**Lys-Glu**

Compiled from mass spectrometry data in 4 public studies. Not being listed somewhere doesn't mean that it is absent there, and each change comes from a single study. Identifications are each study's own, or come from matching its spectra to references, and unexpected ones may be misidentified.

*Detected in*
cultured cells (Eggerthella lenta) [1 study]
cultured cells (Fusobacterium nucleatum) [1 study]
jejunum lumen (Homo sapiens) [1 study]
A549 cells (Homo sapiens) [1 study]
A549 cells (Homo sapiens with Rickettsia parkeri) [1 study]
small intestine lumen (microbial community with Homo sapiens) [1 study]
stool (microbial community with Homo sapiens) [1 study]

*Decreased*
48 h vs 6 h of growth in CHG-R medium, in anaerobic liquid cultures of Eggerthella lenta (cells and medium): 1.7x (n=3)